# PRP19B (Pre-mRNA-processing factor 19 homolog 2), Arabidopsis thaliana [O22785]

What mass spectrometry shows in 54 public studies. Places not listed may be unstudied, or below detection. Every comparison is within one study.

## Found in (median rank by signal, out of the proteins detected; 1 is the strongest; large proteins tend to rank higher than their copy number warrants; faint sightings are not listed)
* mature pollen | #380 of 3700 (1 study)
* cell suspension culture | #1100 of 4800 (1 study)
* seed | #1500 of 7800 (1 study)
* dry seed | #940 of 2800 (1 study)
* cultured cells | #1200 of 3500 (3 studies, 820 to 1300)
* root | #1600 of 5700 (6 studies, 900 to 2000)
* embryo | #980 of 1900 (1 study)
* shoot | #1700 of 4400 (5 studies, 1500 to 2100)
* seedling | #1700 of 4300 (15 studies, middle half 1400 to 1800)
* leaf | #1500 of 3100 (8 studies, middle half 1100 to 1700)
* leaf epidermis (Arabidopsis thaliana with Fusarium graminearum) | #1600 of 3600 (1 study)
* leaf epidermis | #1800 of 3700 (1 study)
* whole plant | #2200 of 4600 (5 studies, 1700 to 2500)

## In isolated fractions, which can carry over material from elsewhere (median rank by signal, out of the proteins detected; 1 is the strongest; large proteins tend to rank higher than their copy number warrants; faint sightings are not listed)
* leaf nuclei, nuclear extract | #52 of 1600 (1 study)
* inflorescence, nuclei-enriched extract | #200 of 3200 (1 study)
* root, plasma membrane | #480 of 4800 (1 study)
* leaf, cell wall | #420 of 2300 (1 study)
* cultured cells, clathrin-coated vesicles | #560 of 3400 (1 study)
* cell suspension culture, soluble fraction | #1300 of 6000 (1 study)

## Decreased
* carbon starvation vs control with carbon [Arabidopsis thaliana Col-0 plants]: 4.4-fold (n=4)
* carbon starvation vs control with carbon, in atg5 knockout [Arabidopsis thaliana plants]: 5-fold (n=4)
* carbon starvation vs control with carbon, in atg7 knockout [Arabidopsis thaliana plants]: 5.3-fold (n=4)
* carbon starvation vs control with carbon, in atg8 nine-gene mutant [Arabidopsis thaliana plants]: 4.8-fold (n=4)

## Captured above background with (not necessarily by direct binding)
* GBPL3-TurboID-3HA pull-down vs wild-type control pull-down [streptavidin pull-downs from biotin-treated 7-day-old Arabidopsis thaliana seedlings]: 3.5-fold (n=2)
* U1 snRNA pull-down vs lacZ control oligonucleotide [formaldehyde-crosslinked seedlings of Arabidopsis thaliana, snRNA pull-downs with biotinylated antisense oligonucleotides]: quantified only in U1 snRNA (n=3)
* ACINUS-TurboID vs TurboID-YFP control [streptavidin pull-downs from 10-day-old Arabidopsis thaliana seedlings]: 7.8-fold (n=3)
* SR45-TurboID vs TurboID-YFP control [streptavidin pull-downs from 10-day-old Arabidopsis thaliana seedlings]: 9.2-fold (n=3)
* CRWN2-TurboID pull-down vs wild-type control [streptavidin pull-downs from one-week-old Arabidopsis thaliana seedlings]: quantified only in CRWN2 bait (n=3)
* CRWN3-TurboID pull-down vs wild-type control [streptavidin pull-downs from one-week-old Arabidopsis thaliana seedlings]: quantified only in CRWN3 bait (n=3)
* ACINUS-VENUS-TurboID pull-down vs YFP-TurboID control pull-down [anti-GFP pull-downs from total extracts of 10-day-old Arabidopsis thaliana seedlings]: 13-fold (n=3)
* ACINUS-VENUS-TurboID pull-down vs YFP-TurboID control pull-down [anti-GFP pull-downs from nucleus-enriched extracts of 10-day-old Arabidopsis thaliana seedlings]: 450-fold (n=3)
* RSB-TurboID pull-down vs YFP-TurboID control [streptavidin pull-downs from biotin-treated Arabidopsis thaliana seedlings expressing TurboID fusions]: 3.3-fold (n=3)